== Suv39h1 (Histone-lysine N-methyltransferase SUV39H1) in Mus musculus ==

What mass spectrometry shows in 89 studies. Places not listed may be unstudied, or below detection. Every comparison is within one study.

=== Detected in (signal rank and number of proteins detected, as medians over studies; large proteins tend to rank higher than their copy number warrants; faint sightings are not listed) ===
Hepa 1-6 cells; no. 1700 of 7800 (1 study)
activated CD4+ T cells; no. 1500 of 4600 (2 studies, 1400 to 1600)
spermatocytes; no. 1800 of 7000 (1 study)
bone marrow pro/pre-B cells; no. 1600 of 4200 (1 study)
retinal progenitor cells; no. 2000 of 4700 (1 study)
T cells; no. 2500 of 6800 (2 studies, 2400 to 2600)
lymph node T cells; no. 2500 of 7000 (1 study)
fetal liver HSPCs; no. 2000 of 3800 (1 study)
anterior presomitic mesoderm; no. 2900 of 7500 (1 study)
induced regulatory T cells; no. 2100 of 3800 (1 study)
somites; no. 2900 of 7500 (1 study)
naive CD4+ T cells; no. 2200 of 4200 (2 studies, 2200 to 2300)
pre-B cells; no. 1900 of 3100 (1 study)
Th17 cells; no. 2700 of 6000 (1 study)
Th2 cells; no. 3000 of 7200 (2 studies, 2900 to 3100)
MIN6 cells; no. 3200 of 8300 (1 study)
pancreatic epithelial cells; no. 2700 of 5400 (1 study)
CD4+ T cells; no. 3100 of 7100 (6 studies, 2400 to 3800)
small cell lung cancer cells; no. 2800 of 5700 (1 study)
primary myoblasts; no. 2400 of 4100 (1 study)
cytotoxic T cells; no. 3100 of 6600 (5 studies, 2900 to 3500)
B cells; no. 3100 of 6800 (2 studies, 2600 to 3700)
blood progenitor cells; no. 3500 of 8300 (1 study)
preCFU-E bone marrow progenitors; no. 2600 of 4400 (1 study)
posterior presomitic mesoderm; no. 3400 of 7400 (1 study)
CD8+ T cells; no. 3200 of 6700 (11 studies, middle half 2700 to 3600)
head; no. 3000 of 5800 (1 study)
ML-1 cells; no. 3300 of 7000 (1 study)
Ba/F3 cells; no. 3100 of 5700 (1 study)
bone marrow inflammatory monocytes; no. 3300 of 6700 (1 study)
gastruloids; no. 2700 of 4400 (1 study)
Neuro-2a cells; no. 3700 of 7200 (2 studies, 3400 to 3900)
J774A.1 cells; no. 3300 of 5900 (1 study)
T-cell blasts; no. 2800 of 4100 (1 study)
thymus; no. 3900 of 7900 (2 studies, 3300 to 4500)
preMegE bone marrow progenitors; no. 2900 of 4200 (1 study)
activated B cells; no. 4000 of 7800 (2 studies, 3900 to 4000)
spleen B cells; no. 3500 of 5900 (2 studies, 3300 to 3600)
blood myeloid cells; no. 3500 of 6000 (1 study)
lung adenocarcinoma cells; no. 3400 of 5500 (1 study)
mIMCD-3 cells; no. 3200 of 4700 (1 study)
activated splenocytes; no. 3300 of 5000 (1 study)
embryo; no. 3600 of 5700 (1 study)
pancreatic cancer organoids; no. 3400 of 5100 (1 study)
pelvis; no. 3800 of 6100 (1 study)
forearm bone; no. 4000 of 6400 (1 study)
embryonic fibroblasts; no. 4400 of 7700 (2 studies, 4000 to 4800)
NSC-34 cells; no. 4000 of 6300 (1 study)
femur; no. 4000 of 6200 (1 study)
MutuDC cells; no. 4100 of 6400 (1 study)
spinal cord macrophages; no. 5000 of 8400 (1 study)
spleen; no. 4800 of 7800 (2 studies, 4100 to 5500)
muscle stem cells; no. 4500 of 6900 (1 study)
IMG microglial cells; no. 5300 of 8100 (1 study)
testis; no. 6000 of 9600 (2 studies, 5600 to 6300)
hepatoma cells; no. 5800 of 8600 (1 study)

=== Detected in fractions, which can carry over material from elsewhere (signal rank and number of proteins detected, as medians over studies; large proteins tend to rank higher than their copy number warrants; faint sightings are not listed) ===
leptotene/zygotene spermatocytes, chromatin; no. 270 of 1700 (1 study)
embryonic stem cells, chromatin; no. 1300 of 6100 (2 studies, 1100 to 1400)

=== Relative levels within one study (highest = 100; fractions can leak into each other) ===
fractions of neural stem cells: nucleus 100, whole 18

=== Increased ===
anti-CD40 + IL-4 (40 h) vs naive [B cells purified from lymph nodes of adult C57BL/6 mice]: 1.5-fold (n=3)
anti-IgM (40 h) vs naive [B cells purified from lymph nodes of adult C57BL/6 mice]: 2-fold (n=3)
anti-IgM + anti-CD40 (40 h) vs naive [B cells purified from lymph nodes of adult C57BL/6 mice]: 2.3-fold (n=3)
anti-IgM + anti-CD40 + IL-4 (40 h) vs naive [B cells purified from lymph nodes of adult C57BL/6 mice]: 1.9-fold (n=3)
anti-IgM + IL-4 (40 h) vs naive [B cells purified from lymph nodes of adult C57BL/6 mice]: 1.5-fold (n=3)
Acly shRNA knockdown vs control [mouse C3H10T1/2 cells]: 2.5-fold (n=3)
CD3/CD28 stimulation for 48 h vs not stimulated, Foxk1 knockout [CD8+ T cells from wild-type mice]: 2.6-fold (n=4)
wild-type C. rodentium-attached cells (6 dpi) vs uninfected [EpCAM+ colonic epithelial cells sorted from distal colon of C57BL/6 mice]: 1.5-fold (n=3)
CYLD-deficient vs wild-type, day 4 of reprogramming [mouse embryonic fibroblasts and early iPSC colonies during reprogramming with Yamanaka factors]: 3-fold (n=3)
day 3 vs day 0 of reprogramming, CYLD-deficient [mouse embryonic fibroblasts and early iPSC colonies during reprogramming with Yamanaka factors]: 1.7-fold (n=3)
48 h vs 0 h [mouse embryonic stem cell-derived gastruloids]: 1.8-fold (n=3)
72 h vs 0 h [mouse embryonic stem cell-derived gastruloids]: 1.9-fold (n=3)
96 h vs 0 h [mouse embryonic stem cell-derived gastruloids]: 2.6-fold (n=3)
120 h vs 0 h [mouse embryonic stem cell-derived gastruloids]: 4-fold (n=3)
wild-type Citrobacter rodentium infection vs uninfected [intestinal epithelial cells isolated from the colon of mice]: 2-fold (n=2)

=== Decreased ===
leukemia with heterozygous mutant IL7R vs control pro/pre-B cells [sorted CD45-intermediate B220-intermediate IgM-negative pro- and pre-B cell precursors from bone marrow of mice]: 1.7-fold (n=3)
leukemia with homozygous mutant IL7R vs control pro/pre-B cells [sorted CD45-intermediate B220-intermediate IgM-negative pro- and pre-B cell precursors from bone marrow of mice]: 1.9-fold (n=3)
Ant2 knockout vs wild type [CD8 T cells from spleen of mice]: quantified only in Wild type (n=5)
C. rodentium-attached vs non-attached cells, wild-type infection at 6 dpi [EpCAM+ colonic epithelial cells sorted from distal colon of C57BL/6 mice]: 2.7-fold (n=3)
C. rodentium-attached vs non-attached cells, CRM12 infection at 6 dpi [EpCAM+ colonic epithelial cells sorted from distal colon of C57BL/6 mice]: 2-fold (n=3)
200 nM halofuginone (5 h) vs untreated, in eIF2α S/S cells [mouse embryonic fibroblasts with wild-type eIF2α (S/S)]: 1.5-fold (n=2)
200 nM halofuginone (5 h) vs untreated, in eIF2α A/A cells [mouse embryonic fibroblasts with non-phosphorylatable eIF2α (S51A, A/A)]: 1.3-fold (n=2)
Ctu1 knockout vs control, both with 50 nM rapamycin [mouse EPP2 pancreatic cancer cells with doxycycline-induced Cas9]: 1.7-fold (n=5)
50 nM rapamycin (40 h) vs DMSO in Ctu1 knockout cells [mouse EPP2 pancreatic cancer cells with doxycycline-induced Cas9]: 1.8-fold (n=5)
LPS (24 h) vs untreated, in wild type cells [immortalized adult-derived mouse microglial (IMG) cells]: 1.5-fold (n=3)
CpG vs mock [MutuDC dendritic cell line from mouse]: 2.2-fold (n=3)
LPS vs untreated, in ROSA control knockout cells [RAW264.7-Dox-Cas9 mouse macrophage cells with Cas9 induced by doxycycline]: 3.7-fold (n=3)
zygotene vs leptotene spermatocytes [sorted male germ cells from mouse testis]: 13-fold (n=3)
early pachytene vs zygotene spermatocytes [sorted male germ cells from mouse testis]: 16-fold (n=3)
early diplotene vs late pachytene spermatocytes [sorted male germ cells from mouse testis]: quantified only in Late pachytene (n=3)
4 weeks vs 1 week of age [spleen of C57BL/6J mice]: 1.7-fold (n=10)
8 weeks vs 4 weeks of age [spleen of C57BL/6J mice]: 1.8-fold (n=10)
pathogenic Th2 (TSLP + anti-GITR) vs classical Th2 polarisation, in HDAC1 knockout cells [in vitro polarised CD4+ T cells from spleen and lymph nodes of mice]: 1.6-fold (n=4)

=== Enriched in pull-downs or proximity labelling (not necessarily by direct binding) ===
flow-sorted mitotic chromosomes vs mitotic lysate pellet [mitotic lysate pellet of metaphase-arrested mouse E14Tg2a embryonic stem cells]: 4.4-fold (n=3)
H3K9me3-targeted ProtA-Turbo vs IgG-targeted control, in Suv39h wild-type cells [streptavidin pull-downs after antibody-targeted ProtA-Turbo biotinylation in mouse embryonic stem cells]: 3.8-fold (n=2)

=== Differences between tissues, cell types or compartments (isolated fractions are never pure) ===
RFP-positive vs reporter-negative cells [FACS-sorted cells from mouse embryonic stem cell-derived gastruloids]: 2.5-fold lower (n=3)
nucleus vs whole cell input [mouse neural stem cells]: 5.7-fold higher (n=4)
nucleus vs cytosol [mouse neural stem cells]: quantified only in nucleus (n=4)

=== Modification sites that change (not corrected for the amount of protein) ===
S391 phosphorylation (O54864): HBSS starvation (1 h) vs fed DMEM, in ULK1-re-expressing cells [ULK1/ULK2 double knockout mouse embryonic fibroblasts]: 1.9-fold lower (n=5)